**H/ACA ribonucleoprotein complex subunit DKC1 (Dkc1) in Mus musculus (entries 1 to 200 of 401)**

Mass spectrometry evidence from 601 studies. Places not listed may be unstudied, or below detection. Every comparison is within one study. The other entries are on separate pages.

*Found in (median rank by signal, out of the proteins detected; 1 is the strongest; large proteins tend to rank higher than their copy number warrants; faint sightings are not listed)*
- spleen B cells [#290 of 5900 (2 studies, 280 to 300)]
- naive CD8+ T cells [#260 of 4700 (2 studies, 200 to 320)]
- N9 microglia [#320 of 6300 (1 study)]
- marginal zone B cells [#300 of 4900 (1 study)]
- splenic marginal zone B cells [#300 of 4900 (1 study)]
- preCFU-E bone marrow progenitors [#310 of 4400 (1 study)]
- naive CD4+ T cells [#290 of 3500 (4 studies, 230 to 340)]
- activated B cells [#430 of 7800 (2 studies, 400 to 460)]
- LM3 cells [#380 of 5800 (1 study)]
- NSC-34 cells [#420 of 6300 (1 study)]
- B cells [#410 of 6000 (3 studies, 70 to 860)]
- preMegE bone marrow progenitors [#350 of 4200 (1 study)]
- mIMCD-3 cells [#430 of 5100 (2 studies, 340 to 520)]
- gastruloids [#440 of 5000 (1 study)]
- CD4+ T cells [#500 of 6100 (9 studies, middle half 380 to 700)]
- T cells [#460 of 5100 (4 studies, 250 to 710)]
- kidney medullary cells [#430 of 4200 (1 study)]
- J774A.1 cells [#530 of 5900 (1 study)]
- Ba/F3 cells [#490 of 4900 (3 studies, 410 to 510)]
- T-cell blasts [#460 of 4100 (1 study)]
- CD8+ T cells [#580 of 6500 (15 studies, middle half 360 to 700)]
- cytotoxic T cells [#590 of 6600 (5 studies, 530 to 600)]
- spinal cord macrophages [#670 of 8400 (1 study)]
- lineage-negative bone marrow cells [#470 of 4000 (1 study)]
- LSK hematopoietic stem and progenitor cells [#300 of 1500 (1 study)]
- fibroblasts [#610 of 6400 (2 studies, 420 to 800)]
- colon epithelium (Mus musculus with Citrobacter rodentium) [#610 of 6300 (1 study)]
- fetal liver HSPCs [#470 of 3800 (1 study)]
- embryonic stem cells [#550 of 4900 (26 studies, middle half 490 to 840)]
- pluripotent stem cells [#650 of 7000 (1 study)]
- blood progenitor cells [#710 of 8300 (1 study)]
- small cell lung cancer cells [#600 of 5700 (1 study)]
- head [#620 of 5800 (1 study)]
- anterior presomitic mesoderm [#710 of 7500 (1 study)]
- Y1 cells [#480 of 3400 (1 study)]
- BMA3.1A7 cells [#610 of 5500 (1 study)]
- LLC cells [#610 of 5500 (1 study)]
- IMG microglial cells [#730 of 7700 (2 studies, 540 to 910)]
- hematopoietic progenitor cells [#670 of 6600 (1 study)]
- spleen T cells [#480 of 3300 (1 study)]
- induced regulatory T cells [#520 of 3800 (1 study)]
- somites [#740 of 7500 (1 study)]
- hematopoietic stem cells [#340 of 1500 (3 studies, 300 to 730)]
- AML cells [#650 of 5600 (1 study)]
- bone marrow inflammatory monocytes [#720 of 6700 (1 study)]
- GT1-7 cells [#580 of 4200 (1 study)]
- primary myoblasts [#640 of 5000 (2 studies, 520 to 750)]
- posterior presomitic mesoderm [#770 of 7400 (1 study)]
- immortalized bone marrow-derived macrophages [#620 of 4400 (5 studies, 570 to 1700)]
- bone marrow pro/pre-B cells [#610 of 4200 (1 study)]
- MEF cells [#680 of 5100 (1 study)]
- spinal cord neural stem cells [#710 of 5400 (1 study)]
- splenic CD4+ T cells [#410 of 1700 (1 study)]
- activated CD4+ T cells [#680 of 4600 (2 studies, 610 to 750)]
- Th2 cells [#850 of 7200 (2 studies, 700 to 1000)]
- BV-2 cells [#790 of 6100 (4 studies, 600 to 1200)]
- cancer-associated fibroblasts [#760 of 5500 (1 study)]
- mesangial cells [#610 of 3500 (1 study)]
- muscle satellite cells [#540 of 2700 (1 study)]
- CT26 cells [#480 of 2100 (1 study)]
- RAW264.7 cells [#760 of 5100 (4 studies, 570 to 1100)]
- glomerular endothelial cells [#690 of 4000 (1 study)]
- cerebral microvessels [#520 of 2300 (1 study)]
- B16-F10 cells [#940 of 7400 (1 study)]
- muscle stem cells [#850 of 5900 (2 studies, 840 to 860)]
- NIH-3T3 cells [#780 of 4900 (7 studies, 680 to 1300)]
- TtT/GF cells [#500 of 2000 (1 study)]
- immortalized macrophages [#790 of 4900 (1 study)]
- spermatocytes [#950 of 7000 (1 study)]
- lymph node T cells [#950 of 7000 (1 study)]
- forebrain excitatory neurons [#780 of 4700 (1 study)]
- MutuDC cells [#920 of 6400 (1 study)]
- Hoxb8-FL cells [#590 of 2600 (1 study)]
- retinal progenitor cells [#790 of 4700 (1 study)]
- intestinal organoids [#790 of 4600 (3 studies, 520 to 1000)]
- blastocyst [#760 of 4300 (4 studies, 560 to 2600)]
- intestinal crypt (Paneth cell-enriched) [#370 of 1000 (1 study)]
- leukemia stem cells [#920 of 6100 (2 studies, 720 to 1100)]
- B16 cells [#880 of 5600 (1 study)]
- Th17 cells [#800 of 4600 (2 studies, 380 to 1200)]
- hepatoma cells [#1100 of 8600 (1 study)]
- thymus [#1100 of 7900 (2 studies, 740 to 1400)]
- spermatogonia [#950 of 5900 (2 studies, 880 to 1000)]
- MH22a cells [#1000 of 6300 (1 study)]
- E0771 cells [#1000 of 6000 (1 study)]
- neural progenitor cells [#910 of 4600 (2 studies, 600 to 1200)]
- natural killer cells [#920 of 4600 (2 studies, 910 to 930)]
- bone marrow monocytes [#880 of 4100 (1 study)]
- blood basophils [#840 of 3700 (1 study)]
- activated splenocytes [#1000 of 5000 (1 study)]
- Neuro-2a cells [#1000 of 5200 (4 studies, 480 to 1900)]
- osteoclasts [#830 of 3400 (1 study)]
- kidney glomerulus [#1300 of 8800 (1 study)]
- skin fibroblasts [#1000 of 5400 (1 study)]
- Hoxb8 progenitor cells [#990 of 4800 (1 study)]
- spleen [#1200 of 6300 (12 studies, middle half 940 to 1500)]
- neocortex [#1100 of 5100 (1 study)]
- CLU177 cells [#950 of 4100 (1 study)]
- AML12 cells [#950 of 4100 (3 studies, 650 to 1000)]
- forebrain [#1300 of 7600 (1 study)]
- pre-B cells [#820 of 3000 (2 studies, 580 to 1100)]
- EpH4 cells [#640 of 1800 (1 study)]
- ileum [#1200 of 6100 (1 study)]
- preosteoclasts [#1100 of 5600 (1 study)]
- gastric epithelial cells [#1000 of 4400 (1 study)]
- cortical neurons (Mus musculus with West Nile virus) [#1100 of 4800 (1 study)]
- glomeruli [#1600 of 9700 (1 study)]
- Pfa1 embryonic fibroblasts [#710 of 1900 (1 study)]
- embryonic fibroblasts [#1100 of 4700 (25 studies, middle half 760 to 1400)]
- cortical thymic epithelial cells [#880 of 2900 (1 study)]
- neural stem cells [#980 of 3600 (4 studies, 890 to 2200)]
- distal colon [#1300 of 6000 (1 study)]
- Pfa1 cells [#1100 of 4100 (1 study)]
- CGR8 cells [#1300 of 6000 (1 study)]
- mammary tumor cells [#870 of 2800 (2 studies, 400 to 1300)]
- peritoneal exudate cells [#1100 of 4700 (1 study)]
- lung adenocarcinoma cells [#1200 of 5500 (1 study)]
- ovary [#1400 of 6900 (2 studies, 1000 to 1800)]
- NCU10K cells [#1000 of 3600 (1 study)]
- alveolar type 2 cells [#1000 of 3700 (1 study)]
- lung tumor [#1200 of 5000 (2 studies, 1100 to 1300)]
- Hepa 1-6 cells [#1400 of 6100 (2 studies, 1200 to 1500)]
- bone marrow [#1200 of 4400 (4 studies, 860 to 2100)]
- splenic red pulp macrophages [#1400 of 6400 (1 study)]
- hepatocellular carcinoma tumor [#580 of 1100 (1 study)]
- trachea [#630 of 1300 (1 study)]
- colon epithelial cells [#1200 of 4700 (5 studies, 580 to 1700)]
- ML-1 cells [#1500 of 7000 (1 study)]
- tenocytes [#1400 of 6200 (1 study)]
- blood myeloid cells [#1400 of 6000 (1 study)]
- bEnd.3 cells [#1300 of 5300 (2 studies, 730 to 1900)]
- spinal cord stem cell cultures [#1300 of 4900 (1 study)]
- 8-cell embryo [#1100 of 3900 (2 studies, 1000 to 1200)]
- intestinal epithelial cells [#1600 of 7300 (1 study)]
- podocytes [#1400 of 5500 (2 studies, 550 to 2200)]
- type II pneumocytes [#750 of 1600 (1 study)]
- pancreatic cancer cells [#1600 of 7100 (1 study)]
- lymph node fibroblastic reticular cells [#1000 of 2800 (1 study)]
- bone marrow neutrophils [#1200 of 4000 (3 studies, 1200 to 1400)]
- pancreas [#1700 of 7400 (2 studies)]
- cultured microglia [#1600 of 7000 (1 study)]
- proximal colon [#1500 of 5900 (1 study)]
- peritoneal mast cells [#1400 of 4700 (1 study)]
- iKras PDAC cells [#1400 of 5100 (1 study)]
- RAW264.7 cells (Mus musculus with Streptococcus suis) [#1100 of 2800 (1 study)]
- lung tumor-derived cells [#860 of 1800 (1 study)]
- hepatocytes [#1500 of 5300 (4 studies, 1100 to 2300)]
- cortical astrocytes [#1700 of 6500 (1 study)]
- embryo head [#1800 of 7400 (1 study)]
- cortical neurons [#1500 of 5500 (5 studies, 1100 to 1600)]
- skin [#1500 of 5100 (2 studies, 1300 to 1700)]
- γδT17 cells [#1600 of 6100 (1 study)]
- pancreatic epithelial cells [#1500 of 5400 (1 study)]
- reprogrammed hepatocytes [#1300 of 3800 (1 study)]
- glomerulus [#1500 of 5100 (4 studies, 1100 to 3200)]
- large intestine [#1800 of 7300 (1 study)]
- microglia [#1600 of 6000 (9 studies, middle half 900 to 2000)]
- thoracic aorta [#1900 of 7900 (1 study)]
- paw skin [#1800 of 6900 (2 studies, 1600 to 2000)]
- liver-recruited macrophages [#1500 of 4600 (1 study)]
- neural retina [#1700 of 6200 (2 studies, 1500 to 2000)]
- peritoneal macrophages [#1800 of 6800 (1 study)]
- RIL-175 cells [#990 of 1900 (1 study)]
- colon crypt stem cells [#910 of 1600 (1 study)]
- C2C12 cells [#1800 of 6100 (2 studies, 1500 to 2100)]
- small intestine epithelium [#1500 of 4200 (2 studies, 1100 to 1800)]
- forearm bone [#1800 of 6400 (1 study)]
- 3T3-L1 adipocytes [#1200 of 3000 (1 study)]
- tail tendon [#1100 of 2300 (1 study)]
- colon (Mus musculus with Citrobacter rodentium) [#1600 of 4700 (1 study)]
- lung fibroblasts [#2000 of 7100 (1 study)]
- forepaw [#1400 of 3500 (1 study)]
- macrophages [#1700 of 5500 (2 studies, 1600 to 1900)]
- colon enterocytes [#910 of 1500 (1 study)]
- Paneth cells [#1600 of 4600 (1 study)]
- brain endothelial cells [#1500 of 4300 (5 studies, 1200 to 1900)]
- pancreatic islets [#1800 of 5900 (5 studies, 1200 to 2500)]
- pancreatic cancer organoids [#1700 of 5100 (1 study)]
- retina [#1600 of 4500 (11 studies, middle half 1200 to 2200)]
- lung neutrophils [#1500 of 4000 (2 studies, 1200 to 1800)]
- muscle [#1400 of 3500 (1 study)]
- cardiac outflow tract [#1900 of 6200 (1 study)]
- Paneth cells (Mus musculus with Salmonella enterica) [#1700 of 4600 (1 study)]
- cortical GFP-negative cells [#1600 of 3900 (2 studies, 1000 to 2100)]
- intestine [#1900 of 6000 (4 studies, 1200 to 3900)]
- intestinal crypts [#1500 of 3800 (2 studies, 1400 to 1700)]
- pelvis [#1900 of 6100 (1 study)]
- calvaria [#1700 of 4600 (1 study)]
- embryo [#1900 of 5400 (2 studies, 630 to 3100)]
- colon absorptive progenitor cells [#1000 of 1600 (1 study)]
- liver [#1800 of 5100 (73 studies, middle half 1600 to 2200)]
- femur [#2000 of 6200 (1 study)]
- calvarial osteoblasts [#1800 of 4800 (1 study)]
- late 2-cell embryo [#1900 of 5200 (2 studies, 1800 to 2000)]
- jejunum [#1900 of 5400 (3 studies, 1500 to 2100)]
- mini-oocytes [#2000 of 6000 (1 study)]
- bone marrow-derived macrophages [#2100 of 6100 (9 studies, middle half 2000 to 2400)]
- stomach [#2300 of 7700 (3 studies, 2100 to 2700)]
- activated T cells [#1300 of 2300 (1 study)]
- lung [#2100 of 5700 (16 studies, middle half 1700 to 2400)]